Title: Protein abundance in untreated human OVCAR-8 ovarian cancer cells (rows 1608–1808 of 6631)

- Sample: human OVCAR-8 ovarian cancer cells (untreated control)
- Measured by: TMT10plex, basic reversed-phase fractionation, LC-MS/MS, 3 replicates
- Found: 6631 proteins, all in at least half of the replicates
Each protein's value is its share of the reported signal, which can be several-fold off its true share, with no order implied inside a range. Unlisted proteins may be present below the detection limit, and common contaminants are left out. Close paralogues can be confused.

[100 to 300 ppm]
- ADD3, Gamma-adducin [Q9UEY8]
- ADGRL2/ADGRL3/ADGRL1, Adhesion G protein-coupled receptor L2 [O95490]
- AJAP1/CDK11B, Adherens junction-associated protein 1 [Q9UKB5]
- ANKHD1, Ankyrin repeat and KH domain-containing protein 1 [Q8IWZ3]
- ANKMY2, Ankyrin repeat and MYND domain-containing protein 2 [Q8IV38]
- ANKRD33/INCENP, Photoreceptor ankyrin repeat protein [Q7Z3H0]
- ANKS1A, Ankyrin repeat and SAM domain-containing protein 1A [Q92625]
- ARFGAP1, ADP-ribosylation factor GTPase-activating protein 1 [Q8N6T3]
- ARHGAP10, Rho GTPase-activating protein 10 [A1A4S6]
- ASNS, Asparagine synthetase [glutamine-hydrolyzing] [P08243]
- ATP2C1, Calcium-transporting ATPase type 2C member 1 [P98194]
- ATXN10, Ataxin-10 [Q9UBB4]
- BAIAP2L1, BAR/IMD domain-containing adapter protein 2-like 1 [Q9UHR4]
- BANF1, Barrier-to-autointegration factor [O75531]
- BLVRA, Biliverdin reductase A [P53004]
- BPNT1, 3'(2'),5'-bisphosphate nucleotidase 1 [O95861]
- BRAT1, Integrator complex assembly factor BRAT1 [Q6PJG6]
- BRD2, Bromodomain-containing protein 2 [P25440]
- BUB1B, Mitotic checkpoint serine/threonine-protein kinase BUB1 beta [O60566]
- CC2D1A, Coiled-coil and C2 domain-containing protein 1A [Q6P1N0]
- CDK2, Cyclin-dependent kinase 2 [P24941]
- CDK5RAP3, CDK5 regulatory subunit-associated protein 3 [Q96JB5]
- CDKAL1, Threonylcarbamoyladenosine tRNA methylthiotransferase [Q5VV42]
- CDYL/CDY1, Chromodomain Y-like protein [Q9Y232]
- CEP55, Centrosomal protein of 55 kDa [Q53EZ4]
- CFAP299/DOCK1, Cilia- and flagella-associated protein 299 [Q6V702]
- CHD1, Chromodomain-helicase-DNA-binding protein 1 [O14646]
- CIAO1, Probable cytosolic iron-sulfur protein assembly protein CIAO1 [O76071]
- CLASP2, CLIP-associating protein 2 [O75122]
- CLPB, Mitochondrial disaggregase [Q9H078]
- CLPTM1, Putative lipid scramblase CLPTM1 [O96005]
- CLPX, ATP-dependent clpX-like chaperone, mitochondrial [O76031]
- CNOT10, CCR4-NOT transcription complex subunit 10 [Q9H9A5]
- COPS3, COP9 signalosome complex subunit 3 [Q9UNS2]
- CRIP2, Cysteine-rich protein 2 [P52943]
- CSPG4, Chondroitin sulfate proteoglycan 4 [Q6UVK1]
- CUL3, Cullin-3 [Q13618]
- CWC15, Spliceosome-associated protein CWC15 homolog [Q9P013]
- CWC27, Spliceosome-associated protein CWC27 homolog [Q6UX04]
- DARS2, Aspartate--tRNA ligase, mitochondrial [Q6PI48]
- DBNL, Drebrin-like protein [Q9UJU6]
- DCK, Deoxycytidine kinase [P27707]
- DDX54, ATP-dependent RNA helicase DDX54 [Q8TDD1]
- DDX55, ATP-dependent RNA helicase DDX55 [Q8NHQ9]
- DENR, Density-regulated protein [O43583]
- DR1, Protein Dr1 [Q01658]
- DTD1, D-aminoacyl-tRNA deacylase 1 [Q8TEA8]
- EED, Polycomb protein EED [O75530]
- EIF2B3, Translation initiation factor eIF2B subunit gamma [Q9NR50]
- ELOA, Elongin-A [Q14241]
- EMG1, Ribosomal RNA small subunit methyltransferase NEP1 [Q92979]
- ESYT2, Extended synaptotagmin-2 [A0FGR8]
- ETFB, Electron transfer flavoprotein subunit beta [P38117]
- EXOC2, Exocyst complex component 2 [Q96KP1]
- EXOC5, Exocyst complex component 5 [O00471]
- EXOC7, Exocyst complex component 7 [Q9UPT5]
- EXOSC9, Exosome complex component RRP45 [Q06265]
- FAM120A2P/FAM120C/FAM120A, Putative uncharacterized protein FAM120A2P [Q5T035]
- FHOD1, FH1/FH2 domain-containing protein 1 [Q9Y613]
- FTO, Alpha-ketoglutarate-dependent dioxygenase FTO [Q9C0B1]
- GALNT2/GALNT5, Polypeptide N-acetylgalactosaminyltransferase 2 [Q10471]
- GINS3, DNA replication complex GINS protein PSF3 [Q9BRX5]
- GLO1, Lactoylglutathione lyase [Q04760]
- GMPR2, GMP reductase 2 [Q9P2T1]
- GNA13, Guanine nucleotide-binding protein subunit alpha-13 [Q14344]
- GNAS/GNAL, Guanine nucleotide-binding protein G(s) subunit alpha isoforms XLas [Q5JWF2]
- GNE, Bifunctional UDP-N-acetylglucosamine 2-epimerase/N-acetylmannosamine kinase [Q9Y223]
- GOPC, Golgi-associated PDZ and coiled-coil motif-containing protein [Q9HD26]
- GPD2, Glycerol-3-phosphate dehydrogenase, mitochondrial [P43304]
- GSR, Glutathione reductase, mitochondrial [P00390]
- HADH, Hydroxyacyl-coenzyme A dehydrogenase, mitochondrial [Q16836]
- HAT1, Histone acetyltransferase type B catalytic subunit [O14929]
- HCK/LYN, Tyrosine-protein kinase HCK [P08631]
- HELLS, Lymphoid-specific helicase [Q9NRZ9]
- HERC4, Probable E3 ubiquitin-protein ligase HERC4 [Q5GLZ8]
- HEXB, Beta-hexosaminidase subunit beta [P07686]
- HEXIM1, Protein HEXIM1 [O94992]
- HMGN5, High mobility group nucleosome-binding domain-containing protein 5 [P82970]
- IDH3A, Isocitrate dehydrogenase [NAD] subunit alpha, mitochondrial [P50213]
- IGF2BP2, Insulin-like growth factor 2 mRNA-binding protein 2 [Q9Y6M1]
- INTS1, Integrator complex subunit 1 [Q8N201]
- INTS3, Integrator complex subunit 3 [Q68E01]
- ISY1, Pre-mRNA-splicing factor ISY1 homolog [Q9ULR0]
- KDM3B, Lysine-specific demethylase 3B [Q7LBC6]
- LEMD3, Inner nuclear membrane protein Man1 [Q9Y2U8]
- LEO1, RNA polymerase-associated protein LEO1 [Q8WVC0]
- LIG4, DNA ligase 4 [P49917]
- LMAN1, Protein ERGIC-53 [P49257]
- LMCD1, LIM and cysteine-rich domains protein 1 [Q9NZU5]
- MAP3K20, Mitogen-activated protein kinase kinase kinase 20 [Q9NYL2]
- MAP4K5, Mitogen-activated protein kinase kinase kinase kinase 5 [Q9Y4K4]
- MARCKS, Myristoylated alanine-rich C-kinase substrate [P29966]
- MARK2, Serine/threonine-protein kinase MARK2 [Q7KZI7]
- METTL16, RNA N(6)-adenosine-methyltransferase METTL16 [Q86W50]
- MISP, Mitotic interactor and substrate of PLK1 [Q8IVT2]
- MMS19, MMS19 nucleotide excision repair protein homolog [Q96T76]
- MORC1/MORC2, MORC family CW-type zinc finger protein 1 [Q86VD1]
- MPHOSPH10, U3 small nucleolar ribonucleoprotein protein MPP10 [O00566]
- MPST, 3-mercaptopyruvate sulfurtransferase [P25325]
- MRPL11, Large ribosomal subunit protein uL11m [Q9Y3B7]
- MRPL45, Large ribosomal subunit protein mL45 [Q9BRJ2]
- MRPL54, Large ribosomal subunit protein mL54 [Q6P161]
- MTCL1, Microtubule cross-linking factor 1 [Q9Y4B5]
- MTDH, Protein LYRIC [Q86UE4]
- MTPN, Myotrophin [P58546]
- MVK, Mevalonate kinase [Q03426]
- NAPA/NAPB, Alpha-soluble NSF attachment protein [P54920]
- NCAPG2, Condensin-2 complex subunit G2 [Q86XI2]
- NELFE, Negative elongation factor E [P18615]
- NFKB1, Nuclear factor NF-kappa-B p105 subunit [P19838]
- NHLRC2, NHL repeat-containing protein 2 [Q8NBF2]
- NOC2L, Nucleolar complex protein 2 homolog [Q9Y3T9]
- NOL10, Nucleolar protein 10 [Q9BSC4]
- NT5DC3, 5'-nucleotidase domain-containing protein 3 [Q86UY8]
- NUF2, Kinetochore protein Nuf2 [Q9BZD4]
- OGFRL1, Opioid growth factor receptor-like protein 1 [Q5TC84]
- PAK1IP1, p21-activated protein kinase-interacting protein 1 [Q9NWT1]
- PATL1, Protein PAT1 homolog 1 [Q86TB9]
- PDCL3, Phosducin-like protein 3 [Q9H2J4]
- PDLIM7, PDZ and LIM domain protein 7 [Q9NR12]
- PFKM, ATP-dependent 6-phosphofructokinase, muscle type [P08237]
- PIK3R4, Phosphoinositide 3-kinase regulatory subunit 4 [Q99570]
- PIN1/PIN1P1, Peptidyl-prolyl cis-trans isomerase NIMA-interacting 1 [Q13526]
- PIP4K2C, Phosphatidylinositol 5-phosphate 4-kinase type-2 gamma [Q8TBX8]
- POLDIP2, Polymerase delta-interacting protein 2 [Q9Y2S7]
- PPA2, Inorganic pyrophosphatase 2, mitochondrial [Q9H2U2]
- PPIE, Peptidyl-prolyl cis-trans isomerase E [Q9UNP9]
- PPP1R14B, Protein phosphatase 1 regulatory subunit 14B [Q96C90]
- PPP2R1B, Serine/threonine-protein phosphatase 2A 65 kDa regulatory subunit A beta isoform [P30154]
- PPP2R2A, Serine/threonine-protein phosphatase 2A 55 kDa regulatory subunit B alpha isoform [P63151]
- PPT1, Palmitoyl-protein thioesterase 1 [P50897]
- PQBP1, Polyglutamine-binding protein 1 [O60828]
- PRPF38B, Pre-mRNA-splicing factor 38B [Q5VTL8]
- PSMB1, Proteasome subunit beta type-1 [P20618]
- PTMS, Parathymosin [P20962]
- RAB1A, Ras-related protein Rab-1A [P62820]
- RAB2A, Ras-related protein Rab-2A [P61019]
- RAB5C, Ras-related protein Rab-5C [P51148]
- RAB6A, Ras-related protein Rab-6A [P20340]
- RABGGTA, Geranylgeranyl transferase type-2 subunit alpha [Q92696]
- RAD18, E3 ubiquitin-protein ligase RAD18 [Q9NS91]
- RAP1A, Ras-related protein Rap-1A [P62834]
- RAPH1, Ras-associated and pleckstrin homology domains-containing protein 1 [Q70E73]
- RASAL2, Ras GTPase-activating protein nGAP [Q9UJF2]
- RFC5, Replication factor C subunit 5 [P40937]
- RIC8A, Chaperone Ric-8A [Q9NPQ8]
- RIPOR1, Rho family-interacting cell polarization regulator 1 [Q6ZS17]
- RMDN1, Regulator of microtubule dynamics protein 1 [Q96DB5]
- RPL28, Large ribosomal subunit protein eL28 [P46779]
- RPL35A, Large ribosomal subunit protein eL33 [P18077]
- RPS14, Small ribosomal subunit protein uS11 [P62263]
- RRM2, Ribonucleoside-diphosphate reductase subunit M2 [P31350]
- RRP9, U3 small nucleolar RNA-interacting protein 2 [O43818]
- RRS1, Ribosome biogenesis regulatory protein homolog [Q15050]
- SCP2, Sterol carrier protein 2 [P22307]
- SEC23B, Protein transport protein Sec23B [Q15437]
- SEL1L, Protein sel-1 homolog 1 [Q9UBV2]
- SEPHS1, Selenide, water dikinase 1 [P49903]
- SIPA1L3, Signal-induced proliferation-associated 1-like protein 3 [O60292]
- SMC5, Structural maintenance of chromosomes protein 5 [Q8IY18]
- SNX8, Sorting nexin-8 [Q9Y5X2]
- SORD, Sorbitol dehydrogenase [Q00796]
- SRP19, Signal recognition particle 19 kDa protein [P09132]
- STRBP, Spermatid perinuclear RNA-binding protein [Q96SI9]
- STT3B, Dolichyl-diphosphooligosaccharide--protein glycosyltransferase subunit STT3B [Q8TCJ2]
- STUB1, E3 ubiquitin-protein ligase CHIP [Q9UNE7]
- SUGP2, SURP and G-patch domain-containing protein 2 [Q8IX01]
- TACC3, Transforming acidic coiled-coil-containing protein 3 [Q9Y6A5]
- TASOR, Protein TASOR [Q9UK61]
- TATDN1, Deoxyribonuclease TATDN1 [Q6P1N9]
- TBC1D15, TBC1 domain family member 15 [Q8TC07]
- TBC1D2, TBC1 domain family member 2A [Q9BYX2]
- TCEAL4, Transcription elongation factor A protein-like 4 [Q96EI5]
- THOC1, THO complex subunit 1 [Q96FV9]
- TMED10, Transmembrane emp24 domain-containing protein 10 [P49755]
- TTC1, Tetratricopeptide repeat protein 1 [Q99614]
- TUBGCP3, Gamma-tubulin complex component 3 [Q96CW5]
- TXNL1, Thioredoxin-like protein 1 [O43396]
- UACA, Uveal autoantigen with coiled-coil domains and ankyrin repeats [Q9BZF9]
- UBE2G1, Ubiquitin-conjugating enzyme E2 G1 [P62253]
- UBE3A, Ubiquitin-protein ligase E3A [Q05086]
- UPF2, Regulator of nonsense transcripts 2 [Q9HAU5]
- UQCRB, Cytochrome b-c1 complex subunit 7 [P14927]
- UQCRC1, Cytochrome b-c1 complex subunit 1, mitochondrial [P31930]
- USP15, Ubiquitin carboxyl-terminal hydrolase 15 [Q9Y4E8]
- USP19, Ubiquitin carboxyl-terminal hydrolase 19 [O94966]
- USP25, Ubiquitin carboxyl-terminal hydrolase 25 [Q9UHP3]
- USP8, Ubiquitin carboxyl-terminal hydrolase 8 [P40818]
- UTP4, U3 small nucleolar RNA-associated protein 4 homolog [Q969X6]
- VAV2, Guanine nucleotide exchange factor VAV2 [P52735]
- VCPIP1, Deubiquitinating protein VCPIP1 [Q96JH7]
- WASF2, Actin-binding protein WASF2 [Q9Y6W5]
- WDR12, Ribosome biogenesis protein WDR12 [Q9GZL7]
- WDR26, WD repeat-containing protein 26 [Q9H7D7]
- WDR33, pre-mRNA 3' end processing protein WDR33 [Q9C0J8]
- WDR70, WD repeat-containing protein 70 [Q9NW82]
- YTHDC1, YTH domain-containing protein 1 [Q96MU7]
- ZC3H11A, Zinc finger CCCH domain-containing protein 11A [O75152]
- ZC3H13, Zinc finger CCCH domain-containing protein 13 [Q5T200]
- ZC3H14, Zinc finger CCCH domain-containing protein 14 [Q6PJT7]
- ZNF804A/GPATCH8, Zinc finger protein 804A [Q7Z570]